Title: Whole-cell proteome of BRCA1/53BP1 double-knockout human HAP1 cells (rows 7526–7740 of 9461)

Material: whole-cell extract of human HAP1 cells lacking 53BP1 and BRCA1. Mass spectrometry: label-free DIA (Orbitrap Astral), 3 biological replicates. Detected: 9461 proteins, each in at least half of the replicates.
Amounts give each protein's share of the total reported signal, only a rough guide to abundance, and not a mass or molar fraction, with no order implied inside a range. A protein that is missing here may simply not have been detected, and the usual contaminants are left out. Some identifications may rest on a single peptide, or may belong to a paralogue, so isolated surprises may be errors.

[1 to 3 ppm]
ABAT [P80404]; ABHD17B [Q5VST6]; ACOT11 [Q8WXI4]; ADCY6 [O43306]; ADGRL2 [O95490]; AGAP1 [Q9UPQ3]; AHDC1 [Q5TGY3]; AJUBA [Q96IF1]; AMOTL1 [Q8IY63]; ANKRD9 [Q96BM1]; AP5M1 [Q9H0R1]; AREL1 [O15033]; ARHGAP32 [A7KAX9]; ARHGEF17 [Q96PE2]; ART5 [Q96L15]; ASPHD2 [Q6ICH7].
ATF6B [Q99941]; ATG14 [Q6ZNE5]; ATP2B2 [Q01814]; B4GALT3 [O60512]; BMAL1 [O00327]; BMPR2 [Q13873]; BNIP3L [O60238]; BST1 [Q10588]; BTBD7 [Q9P203]; C1orf226 [A1L170]; CD55 [P08174]; CDK19 [Q9BWU1]; CDR2L [Q86X02]; CENPP [Q6IPU0]; CERCAM [Q5T4B2]; CLK4 [Q9HAZ1].
CLYBL [Q8N0X4]; CMTM3 [Q96MX0]; CNTNAP5 [Q8WYK1]; COMMD5 [Q9GZQ3]; COMTD1 [Q86VU5]; CPEB4/CPEB2/CPEB3 [Q17RY0]; CRACR2A [Q9BSW2]; CSPP1 [Q1MSJ5]; CTDNEP1 [O95476]; DAAM1 [Q9Y4D1]; DCBLD2 [Q96PD2]; DEPDC7 [Q96QD5]; DGKQ [P52824]; DLGAP4 [Q9Y2H0]; DNAJB5 [O75953]; DTD2 [Q96FN9].
EDARADD [Q8WWZ3]; EEF1AKMT1 [Q8WVE0]; EFR3B [Q9Y2G0]; EMB [Q6PCB8]; ENTPD4 [Q9Y227]; ENTPD6 [O75354]; EPC1 [Q9H2F5]; EPOP [A6NHQ4]; EZH1 [Q92800]; FADS3 [Q9Y5Q0]; FAM222B [Q8WU58]; FANCL [Q9NW38]; FBRSL1 [Q9HCM7]; FBXW5 [Q969U6]; FNIP1 [Q8TF40]; FOXJ2 [Q9P0K8].
FOXO1/FOXO6 [Q12778]; GALNT11 [Q8NCW6]; GAS2L3 [Q86XJ1]; GATAD1 [Q8WUU5]; GCH1 [P30793]; GDPGP1 [Q6ZNW5]; GIPC3 [Q8TF64]; GLRX2 [Q9NS18]; GPR108 [Q9NPR9]; GSKIP [Q9P0R6]; GSTM2 [P28161]; H2BC15 [Q99877]; HDDC3 [Q8N4P3]; HELB [Q8NG08]; HELZ2 [Q9BYK8]; HIC2 [Q96JB3].
HSP90AA2P [Q14568]; ICOSLG [O75144]; IPMK [Q8NFU5]; IQCJ-SCHIP1/SCHIP1 [B3KU38]; ITGA3 [P26006]; ITPRIP [Q8IWB1]; JAG2 [Q9Y219]; JAK1 [P23458]; KANK2 [Q63ZY3]; KIAA0586 [Q9BVV6]; KIAA1549 [Q9HCM3]; KIF13A [Q9H1H9]; KLHL15 [Q96M94]; KLHL7 [Q8IXQ5]; KRIT1 [O00522]; LEF1 [Q9UJU2].
LIPT2 [A6NK58]; LRIG2/LRIG3 [O94898]; LRP8 [Q14114]; LRRC28 [Q86X40]; LRRCC1 [Q9C099]; MANEA [Q5SRI9]; MAP9 [Q49MG5]; MATK [P42679]; MBD4 [O95243]; METTL25 [Q8N6Q8]; MEX3D [Q86XN8]; MICB [Q29980]; MIER3 [Q7Z3K6]; MLXIP [Q9HAP2]; MMACHC [Q9Y4U1]; MON1A [Q86VX9].
MROH1 [Q8NDA8]; MSL3 [Q8N5Y2]; MTMR7 [Q9Y216]; MTSS2 [Q765P7]; MYO19 [Q96H55]; NCOA1 [Q15788]; NDST1 [P52848]; NET1 [Q7Z628]; NLGN2/NLGN1 [Q8NFZ4]; NOS1AP [O75052]; NPRL2 [Q8WTW4]; NR2F1 [P10589]; NRP1 [O14786]; NRXN1 [Q9ULB1]; NSG1 [P42857]; NUDT22 [Q9BRQ3].
NYNRIN [Q9P2P1]; PABPC4L [P0CB38]; PAQR4 [Q8N4S7]; PCLO [Q9Y6V0]; PDP2 [Q9P2J9]; PELI2 [Q9HAT8]; PHETA1 [Q8N4B1]; PLXND1 [Q9Y4D7]; POF1B [Q8WVV4]; POMT1 [Q9Y6A1]; PPTC7 [Q8NI37]; PREX1 [Q8TCU6]; R3HDM4 [Q96D70]; RAB39A [Q14964]; RAD51B [O15315]; RADIL [Q96JH8].
RASSF1 [Q9NS23]; RBKS [Q9H477]; RCAN1 [P53805]; RFXAP [O00287]; RIC1 [Q4ADV7]; RNF135 [Q8IUD6]; RPL36AL [Q969Q0]; RWDD2B [P57060]; S100A9 [P06702]; SAT2 [Q96F10]; SDCCAG8 [Q86SQ7]; SDHAF1 [A6NFY7]; SEC14L1 [Q92503]; SEL1L3 [Q68CR1]; SGCD [Q92629]; SIK2 [Q9H0K1].
SIK3 [Q9Y2K2]; SIKE1 [Q9BRV8]; SLC23A2 [Q9UGH3]; SLC25A26 [Q70HW3]; SLC29A3 [Q9BZD2]; SLC35B1 [P78383]; SLC35E2B [P0CK96]; SLC39A7 [Q92504]; SLC44A2 [Q8IWA5]; SLC5A3 [P53794]; SLITRK2 [Q9H156]; SLX4IP [Q5VYV7]; SNAPC3 [Q92966]; SSBP2 [P81877]; SSH2 [Q76I76]; ST3GAL4 [Q11206].
SYNGR1 [O43759]; SYNJ2 [O15056]; TBC1D14 [Q9P2M4]; TBC1D16 [Q8TBP0]; TC2N [Q8N9U0]; TCF4 [P15884]; TFEB [P19484]; TM2D3 [Q9BRN9]; TMCO6 [Q96DC7]; TMEM131L [A2VDJ0]; TMEM185B [Q9H7F4]; TMEM243 [Q9BU79]; TMEM51 [Q9NW97]; TMEM59 [Q9BXS4]; TMEM94 [Q12767]; TMSB10 [P63313].
TMTC4 [Q5T4D3]; TOPORS [Q9NS56]; TOR2A [Q5JU69]; TRAF3 [Q13114]; TRAF4 [Q9BUZ4]; TTC8 [Q8TAM2]; TXNRD3 [Q86VQ6]; UXS1 [Q8NBZ7]; VPS54 [Q9P1Q0]; WASF3 [Q9UPY6]; WDR35 [Q9P2L0]; WHR1 [P49842]; YDJC [A8MPS7]; YY2 [O15391]; ZBED4 [O75132]; ZBTB24 [O43167].
ZBTB38/ZBTB4 [Q8NAP3]; ZFP64 [Q9NTW7]; ZKSCAN8 [Q15776]; ZNF358 [Q9NW07]; ZNF597 [Q96LX8]; ZNF654 [Q8IZM8]; ZNF777 [Q9ULD5].